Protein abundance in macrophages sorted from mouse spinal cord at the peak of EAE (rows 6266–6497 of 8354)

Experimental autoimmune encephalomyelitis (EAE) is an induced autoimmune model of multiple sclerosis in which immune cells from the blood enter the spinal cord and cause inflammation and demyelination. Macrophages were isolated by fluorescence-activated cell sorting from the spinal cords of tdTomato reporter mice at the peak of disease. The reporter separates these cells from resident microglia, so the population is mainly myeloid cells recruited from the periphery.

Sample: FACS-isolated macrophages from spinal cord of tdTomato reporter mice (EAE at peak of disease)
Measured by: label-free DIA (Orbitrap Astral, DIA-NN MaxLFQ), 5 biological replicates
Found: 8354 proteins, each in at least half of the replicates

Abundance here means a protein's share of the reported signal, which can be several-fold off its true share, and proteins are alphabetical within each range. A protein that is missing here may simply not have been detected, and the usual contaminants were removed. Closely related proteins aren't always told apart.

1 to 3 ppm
Aar2
Aasdhppt
Aatk
Abca3
Abcb1b
Abhd17b
Acot1
Acsbg1
Aebp2
Afg2b
Arel1
Arid5b
Arl5a
Arl6
Arpp19
Asb6
Asf1b
Atg4c
Atg9a
Axin1
B3gat3
B3GNT2
Bckdhb
Blnk
Btla
C1d
C1qtnf5
Calcoco1
Casd1
Caskin2
Cass4
Ccdc69
Ccnc
Ccnd1
Cd200
Cdh1
Cdyl2
Cenps
Cep57
Cep78
Cetn3
Chd1l
Chka
Cic
Clec4a
Clk1
Cntnap1
Coa5
Col14a1
Cpsf4
Crlf2
Cxcl9
Cyth2
Dcun1d2
Dgkq
Dhdds
Dhx32
Dnajb4
Dnajc17
Dnmbp
Dnttip1
Dse
Dstyk
Dusp1
Elp6
Enpep
Evi2a
Ezh2
Fam234a
Fbxl19
Fbxo30
Fchsd1
Fez2
Filip1l
Flt3
Galns
Gatb
Gdpgp1
Gngt2
Golga1
Gpat4
Gstt3
Haspin
Haus4
Haus5
Haus7
Hdac8
Hells
Herpud1
Hif1an
Hkdc1
Hlcs
Igsf8
Isca1
Itpripl1
Jarid2
Kat2b
Kiaa0513
Klhl36
Kptn
Kyat1
L2hgdh
Lamb2
Lamp5
Ldb1
Lgi1
Lrrc25
Mafb
Mbd3
Meaf6
Med13
Med27
Megf10
Mospd3
Mras
Mrpl43
Mrps7
Msi2
Mtrf1
Nacc2
Nav1
Nckap1
Nectin4
Nfx1
Nhsl2
Nom1
Nudt13
Nudt4
Nxpe4
Ogfod1
Ogfod3
Orai2
Orc4
MLV-related proviral Env polyprotein (P10404)
Pak4
Pars2
Pde4a
Pdxp
Peli1
Pgcka1
Phactr4
Phyh
Pigm
Plg
Plpp3
Polr2i
Pomgnt1
Ppif
Ppm1d
Prkca
Pros1
Prr12
Prr5l
Ptp4a1
Pycr1
Rab13
Rad17
Ralgapa2
Rassf1
Rassf3
Rce1
Rdh10
Rgl2
Rilpl2
Ripor1
Rlim
Rnaseh1
Rpain
Rubcn
Rubcnl
Samd8
Sap30
Scrn1
Secisbp2
Secisbp2l
Septin5
Serpina1a
Serpinb8
Serping1
Sh3bgrl2
Sik2
Sirt5
Slc25a44
Slc30a1
Slc39a8
Smad1
Snx13
Snx24
Snx29
Sphk1
Spop
Srfbp1
Ssbp2
Stxbp6
Susd2
Syf2
Syngr3
Tatdn1
Tbcel
Tcp11l2
Ten1
Thap12
Tifab
Tmco4
Tmem164
Tmem176a
Tmem223
Tmem254
Tmem41a
Tmem50b
Tmem62
Tnip2
Tppp
Trim24
Trim27
Tysnd1
Ube2a
Ubn2
Ubr7
Vamp1
Vsnl1
Wdtc1
Yaf2
Yod1
Zbtb11
Zdhhc7
Znf281
Znf318
Znf516
Znf609
Znf668
Znf672